## FTL Ferritin light chain in Bos taurus

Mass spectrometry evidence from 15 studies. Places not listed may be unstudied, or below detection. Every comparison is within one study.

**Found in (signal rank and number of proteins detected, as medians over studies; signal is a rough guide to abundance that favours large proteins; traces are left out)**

• kidney  no. 180 of 5200 (1 study)
• sperm  no. 140 of 1700 (3 studies, 120 to 390)
• rumen wall  no. 98 of 560 (1 study)
• liver  no. 130 of 720 (1 study)
• blood serum  no. 120 of 400 (1 study)
• milk somatic cells  no. 440 of 1500 (1 study)
• cerebral cortex  no. 500 of 1200 (1 study)
• submandibular gland  no. 1300 of 3100 (1 study)
• arcuate nucleus  no. 1600 of 4300 (1 study)
• testis  no. 1600 of 4400 (1 study)

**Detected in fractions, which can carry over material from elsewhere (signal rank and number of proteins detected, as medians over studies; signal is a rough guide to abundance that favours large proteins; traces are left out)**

• fetal bovine serum, small extracellular vesicles  no. 19 of 800 (1 study)
• liver, membranes  no. 140 of 1000 (1 study)
• uterine fluid, extracellular vesicles  no. 320 of 2100 (1 study)
• endometrium, decellularized extracellular matrix  no. 320 of 1900 (1 study)
• seminal plasma, extracellular vesicles  no. 380 of 1800 (1 study)
• oviduct, decellularized extracellular matrix  no. 480 of 2500 (1 study)
• ovarian cortex, decellularized extracellular matrix  no. 440 of 1900 (1 study)
• ovarian medulla, decellularized extracellular matrix  no. 530 of 2200 (1 study)

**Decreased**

• small extracellular vesicles isolated by ultracentrifugation from foetal bovine serum; heat inactivation after EV depletion vs no heat inactivation: 19× (n=3)